## isp6 (Sexual differentiation process putative subtilase-type proteinase isp6), Schizosaccharomyces pombe [P40903]

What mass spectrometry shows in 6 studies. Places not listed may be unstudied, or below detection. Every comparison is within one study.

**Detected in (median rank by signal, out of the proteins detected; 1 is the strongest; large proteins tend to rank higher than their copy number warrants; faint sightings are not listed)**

cultured cells: rank 820 of 1800 (4 studies, 590 to 1000)

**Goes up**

thiamine (3 h, slp1 repression) vs no thiamine (3 h) [fission yeast p41-nmt1:slp1 cells grown in EMM]: 2.1x (n=4)
thiamine (4 h, slp1 repression) vs 0 h [fission yeast p41-nmt1:slp1 cells grown in EMM]: 2.9x (n=4)
thiamine (5 h, slp1 repression) vs 0 h [fission yeast p41-nmt1:slp1 cells grown in EMM]: 3.2x (n=4)
thiamine (6 h, slp1 repression) vs 0 h [fission yeast p41-nmt1:slp1 cells grown in EMM]: 3.7x (n=4)
phosphate-free medium for 4 h vs before starvation [Schizosaccharomyces pombe whole-cell lysates]: 3.4x
phosphate-free medium for 8 h vs before starvation [Schizosaccharomyces pombe whole-cell lysates]: 4.7x
phosphate-free medium for 12 h vs before starvation [Schizosaccharomyces pombe whole-cell lysates]: 5.7x
phosphate-free medium for 24 h vs before starvation [Schizosaccharomyces pombe whole-cell lysates]: 6.9x
phosphate starvation for 12 h vs phosphate-replete medium [culture medium of Schizosaccharomyces pombe cells grown in defined synthetic medium for 12 h]: 8.3x (n=3)